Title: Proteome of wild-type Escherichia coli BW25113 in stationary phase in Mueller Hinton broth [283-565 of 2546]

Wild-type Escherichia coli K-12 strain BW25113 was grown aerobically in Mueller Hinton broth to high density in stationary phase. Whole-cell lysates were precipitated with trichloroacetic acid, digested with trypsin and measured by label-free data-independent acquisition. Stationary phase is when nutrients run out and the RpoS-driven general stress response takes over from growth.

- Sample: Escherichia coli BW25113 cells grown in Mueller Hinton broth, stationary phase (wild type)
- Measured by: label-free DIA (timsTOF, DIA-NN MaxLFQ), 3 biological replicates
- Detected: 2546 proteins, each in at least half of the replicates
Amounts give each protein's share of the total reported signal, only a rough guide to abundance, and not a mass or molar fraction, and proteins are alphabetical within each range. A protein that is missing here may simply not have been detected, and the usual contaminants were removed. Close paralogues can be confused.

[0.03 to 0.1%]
gene,description
accA,Acetyl-coenzyme A carboxylase carboxyl transferase subunit alpha
accB,Biotin carboxyl carrier protein of acetyl-CoA carboxylase
accC,Biotin carboxylase
accD,Acetyl-coenzyme A carboxylase carboxyl transferase subunit beta
ackA,Acetate kinase
acrA,Multidrug efflux pump subunit AcrA
acuI,Probable acrylyl-CoA reductase AcuI
ahpF,Alkyl hydroperoxide reductase subunit F
ahr,Aldehyde reductase Ahr
alaS,Alanine--tRNA ligase
aldB,Aldehyde dehydrogenase B
alsB,D-allose-binding periplasmic protein
araF,L-arabinose-binding periplasmic protein
argT,Lysine/arginine/ornithine-binding periplasmic protein
aspS,Aspartate--tRNA ligase
astE,Succinylglutamate desuccinylase
bamA,Outer membrane protein assembly factor BamA
bamB,Outer membrane protein assembly factor BamB
bcp,Peroxiredoxin Bcp
bolA,DNA-binding transcriptional regulator BolA
cbpA,Curved DNA-binding protein
cheW,Chemotaxis protein CheW
cheY,Chemotaxis protein CheY
clpP,ATP-dependent Clp protease proteolytic subunit
cmoA,Carboxy-S-adenosyl-L-methionine synthase
cpdB,"2',3'-cyclic-nucleotide 2'-phosphodiesterase/3'-nucleotidase"
cpxR,Transcriptional regulatory protein CpxR
crl,Sigma factor-binding protein Crl
cstA,Peptide transporter CstA
cyoB,Cytochrome bo(3) ubiquinol oxidase subunit 1
cysM,Cysteine synthase B
dacC,D-alanyl-D-alanine carboxypeptidase DacC
dadA,D-amino acid dehydrogenase
dapA,4-hydroxy-tetrahydrodipicolinate synthase
dapD,"2,3,4,5-tetrahydropyridine-2,6-dicarboxylate N-succinyltransferase"
darP,Dual-action ribosomal maturation protein DarP
dcrB,Inner membrane lipoprotein DcrB
dcyD,D-cysteine desulfhydrase
deoC,Deoxyribose-phosphate aldolase
dkgA,Methylglyoxal reductase DkgA
dnaJ,Chaperone protein DnaJ
dsbA,Thiol:disulfide interchange protein DsbA
eco,Ecotin
elbB,Glyoxalase ElbB
erpA,Iron-sulfur cluster insertion protein ErpA
ettA,Energy-dependent translational throttle protein EttA
fabD,Malonyl CoA-acyl carrier protein transacylase
fabF,3-oxoacyl-[acyl-carrier-protein] synthase 2
fabH,Beta-ketoacyl-[acyl-carrier-protein] synthase III
fabY,Probable acyltransferase FabY
fabZ,3-hydroxyacyl-[acyl-carrier-protein] dehydratase FabZ
fbp,"Fructose-1,6-bisphosphatase class 1"
fdoG,Formate dehydrogenase-O major subunit
fdoH,Formate dehydrogenase-O iron-sulfur subunit
ffh,Signal recognition particle protein
fklB,FKBP-type 22 kDa peptidyl-prolyl cis-trans isomerase
fkpA,FKBP-type peptidyl-prolyl cis-trans isomerase FkpA
flu,Antigen 43
fmt,Methionyl-tRNA formyltransferase
frdB,Fumarate reductase iron-sulfur subunit
frmA,S-(hydroxymethyl)glutathione dehydrogenase
ftsH,ATP-dependent zinc metalloprotease FtsH
ftsZ,Cell division protein FtsZ
fumC,Fumarate hydratase class II
fxsA,UPF0716 protein FxsA
gabD,Succinate-semialdehyde dehydrogenase [NADP(+)] GabD
gatC,PTS system galactitol-specific EIIC component
gdhA,NADP-specific glutamate dehydrogenase
glcB,Malate synthase G
gldA,Glycerol dehydrogenase
glgA,Glycogen synthase
glgC,Glucose-1-phosphate adenylyltransferase
glmM,Phosphoglucosamine mutase
glmS,Glutamine--fructose-6-phosphate aminotransferase [isomerizing]
glnB,Nitrogen regulatory protein P-II 1
glpK,Glycerol kinase
glsA1,Glutaminase 1
gltX,Glutamate--tRNA ligase
gnsB,Protein GnsB
gor,Glutathione reductase
gpt,Xanthine-guanine phosphoribosyltransferase
greA,Transcription elongation factor GreA
grxC,Glutaredoxin 3
gshA,Glutamate--cysteine ligase
gstA,Glutathione S-transferase GstA
gstB,Glutathione S-transferase GstB
guaA,GMP synthase [glutamine-hydrolyzing]
guaB,Inosine-5'-monophosphate dehydrogenase
gyrA,DNA gyrase subunit A
hdeA,Acid stress chaperone HdeA
hemL,"Glutamate-1-semialdehyde 2,1-aminomutase"
hemX,Protein HemX
hflK,Modulator of FtsH protease HflK
hinT,Purine nucleoside phosphoramidase
hisS,Histidine--tRNA ligase
hpf,Ribosome hibernation promoting factor
hslO,33 kDa chaperonin
htpX,Protease HtpX
hybC,Hydrogenase-2 large chain
hybD,Hydrogenase 2 maturation protease
iadA,Isoaspartyl dipeptidase
ibpA,Small heat shock protein IbpA
ileS,Isoleucine--tRNA ligase
infA,Translation initiation factor IF-1
infB,Translation initiation factor IF-2
infC,Translation initiation factor IF-3
iscS,Cysteine desulfurase IscS
iscU,Iron-sulfur cluster assembly scaffold protein IscU
ivy,Inhibitor of vertebrate lysozyme
katE,Catalase HPII
kdsA,2-dehydro-3-deoxyphosphooctonate aldolase
ldhA,D-lactate dehydrogenase
lepB,Signal peptidase I
lon,Lon protease
lrp,Leucine-responsive regulatory protein
maeA,NAD-dependent malic enzyme
malM,Maltose operon periplasmic protein
malP,Maltodextrin phosphorylase
manA,Mannose-6-phosphate isomerase
manX,PTS system mannose-specific EIIAB component
manZ,PTS system mannose-specific EIID component
maoP,Macrodomain Ori protein
marR,Multiple antibiotic resistance protein MarR
mdoH,Glucans biosynthesis glucosyltransferase H
mdtE,Multidrug resistance protein MdtE
menB,"1,4-dihydroxy-2-naphthoyl-CoA synthase"
metQ,D-methionine-binding lipoprotein MetQ
miaB,tRNA-2-methylthio-N(6)-dimethylallyladenosine synthase
minE,Cell division topological specificity factor
mipA,MltA-interacting protein
mlaC,Intermembrane phospholipid transport system binding protein MlaC
mlc,DNA-binding transcriptional repressor Mlc
moaB,Molybdenum cofactor biosynthesis protein B
modA,Molybdate-binding protein ModA
mreB,Cell shape-determining protein MreB
mscL,Large-conductance mechanosensitive channel
mscS,Small-conductance mechanosensitive channel
mtnN,5'-methylthioadenosine/S-adenosylhomocysteine nucleosidase
nagB,Glucosamine-6-phosphate deaminase
nagE,PTS system N-acetylglucosamine-specific EIICBA component
nanA,N-acetylneuraminate lyase
narH,Respiratory nitrate reductase 1 beta chain
narJ,Nitrate reductase molybdenum cofactor assembly chaperone NarJ
nfuA,Fe/S biogenesis protein NfuA
nrdA,Ribonucleoside-diphosphate reductase 1 subunit alpha
nuoA,NADH-quinone oxidoreductase subunit A
nuoB,NADH-quinone oxidoreductase subunit B
nuoC,NADH-quinone oxidoreductase subunit C/D
nuoF,NADH-quinone oxidoreductase subunit F
nuoG,NADH-quinone oxidoreductase subunit G
nuoH,NADH-quinone oxidoreductase subunit H
nuoI,NADH-quinone oxidoreductase subunit I
nuoL,NADH-quinone oxidoreductase subunit L
nusA,Transcription termination/antitermination protein NusA
nusB,Transcription antitermination protein NusB
nusG,Transcription termination/antitermination protein NusG
ompR,DNA-binding dual transcriptional regulator OmpR
oppB,Oligopeptide transport system permease protein OppB
oppD,Oligopeptide transport ATP-binding protein OppD
oppF,Oligopeptide transport ATP-binding protein OppF
panC,Pantothenate synthetase
patA,Putrescine aminotransferase
pepA,Cytosol aminopeptidase
pepB,Peptidase B
pepQ,Xaa-Pro dipeptidase
pepT,Peptidase T
pfkA,ATP-dependent 6-phosphofructokinase isozyme 1
pgl,6-phosphogluconolactonase
pgm,Phosphoglucomutase
pheS,Phenylalanine--tRNA ligase alpha subunit
pheT,Phenylalanine--tRNA ligase beta subunit
phoP,Transcriptional regulatory protein PhoP
plsB,Glycerol-3-phosphate acyltransferase
pnp,Polyribonucleotide nucleotidyltransferase
pntA,NAD(P) transhydrogenase subunit alpha
potD,Spermidine/putrescine-binding periplasmic protein
potF,Putrescine-binding periplasmic protein PotF
ppk,Polyphosphate kinase
preT,NAD-dependent dihydropyrimidine dehydrogenase subunit PreT
prfB,Peptide chain release factor RF2
proC,Pyrroline-5-carboxylate reductase
pspA,Phage shock protein A
pspE,Thiosulfate sulfurtransferase PspE
pta,Phosphate acetyltransferase
ptsH,Phosphocarrier protein HPr
purB,Adenylosuccinate lyase
purD,Phosphoribosylamine--glycine ligase
purH,Bifunctional purine biosynthesis protein PurH
purL,Phosphoribosylformylglycinamidine synthase
purT,Formate-dependent phosphoribosylglycinamide formyltransferase
puuC,NADP/NAD-dependent aldehyde dehydrogenase PuuC
puuD,Gamma-glutamyl-gamma-aminobutyrate hydrolase PuuD
puuE,4-aminobutyrate aminotransferase PuuE
pyrG,CTP synthase
qorA,Quinone oxidoreductase 1
rbfA,30S ribosome-binding factor
ribB,"3,4-dihydroxy-2-butanone 4-phosphate synthase"
rof,Protein rof
rpe,Ribulose-phosphate 3-epimerase
rpmA,Large ribosomal subunit protein bL27
rpoD,RNA polymerase sigma factor RpoD
rpoZ,DNA-directed RNA polymerase subunit omega
rpsL,Small ribosomal subunit protein uS12
rraA,Regulator of ribonuclease activity A
rraB,Regulator of ribonuclease activity B
sbmC,DNA gyrase inhibitor
sdaA,L-serine dehydratase 1
sdaB,L-serine dehydratase 2
sdhD,Succinate dehydrogenase hydrophobic membrane anchor subunit
secA,Protein translocase subunit SecA
secG,Protein-export membrane protein SecG
selD,"Selenide, water dikinase"
serA,D-3-phosphoglycerate dehydrogenase
serC,Phosphoserine aminotransferase
serS,Serine--tRNA ligase
slyA,Transcriptional regulator SlyA
slyD,FKBP-type peptidyl-prolyl cis-trans isomerase SlyD
solA,N-methyl-L-tryptophan oxidase
speC,Constitutive ornithine decarboxylase
sseA,3-mercaptopyruvate sulfurtransferase
sthA,Soluble pyridine nucleotide transhydrogenase
surA,Chaperone SurA
tmaR,Pole-localizer protein TmaR
tolC,Outer membrane protein TolC
topA,DNA topoisomerase 1
tyrS,Tyrosine--tRNA ligase
ubiK,Ubiquinone biosynthesis accessory factor UbiK
ucpA,Oxidoreductase UcpA
ushA,Protein UshA
uspA,Universal stress protein A
uspE,Universal stress protein E
uvrD,DNA helicase II
valS,Valine--tRNA ligase
wzzB,Chain length determinant protein
yajO,1-deoxyxylulose-5-phosphate synthase YajO
ybgA,Uncharacterized protein YbgA
ybgI,GTP cyclohydrolase 1 type 2 homolog
ybhK,Putative gluconeogenesis factor
ycaR,UPF0434 protein YcaR
ycfP,UPF0227 protein YcfP
ychF,Ribosome-binding ATPase YchF
yciN,Protein YciN
ydcH,Uncharacterized protein YdcH
ydcL,Uncharacterized lipoprotein YdcL
ydfG,NADP-dependent 3-hydroxy acid dehydrogenase YdfG
ydgA,Protein YdgA
ydgH,Protein YdgH
ydhF,Oxidoreductase YdhF
ydiZ,Uncharacterized protein YdiZ
ydjA,Putative NAD(P)H nitroreductase YdjA
yeaD,Putative glucose-6-phosphate 1-epimerase
yebC,Probable transcriptional regulatory protein YebC
yebF,Protein YebF
yebV,Uncharacterized protein YebV
yfbU,UPF0304 protein YfbU
yfgD,Uncharacterized protein YfgD
yfgM,Ancillary SecYEG translocon subunit
ygfB,UPF0149 protein YgfB
yggE,Uncharacterized protein YggE
yggL,Uncharacterized protein YggL
yghA,Uncharacterized oxidoreductase YghA
yghU,Disulfide-bond oxidoreductase YghU
yhbY,RNA-binding protein YhbY
yhdE,dTTP/UTP pyrophosphatase
yhfA,Protein YhfA
yhjG,AsmA family protein YhjG
yiaF,Uncharacterized protein YiaF
yihD,Protein YihD
yjbR,Uncharacterized protein YjbR
yjdM,Protein YjdM
ykgF,Uncharacterized electron transport protein YkgF
ynhG,"Probable L,D-transpeptidase YnhG"
zapB,Cell division protein ZapB
zapG,Z-ring associated protein G

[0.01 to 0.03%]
symbol,name
cyaY,Iron-sulfur cluster assembly protein CyaY
lipA,Lipoyl synthase
mdoG,Glucans biosynthesis protein G
nfsB,Oxygen-insensitive NAD(P)H nitroreductase
ptsG,PTS system glucose-specific EIICB component
tatA,Sec-independent protein translocase protein TatA
trmA,tRNA/tmRNA (uracil-C(5))-methyltransferase
yiiS,UPF0381 protein YiiS
yniA,Probable ketoamine kinase YniA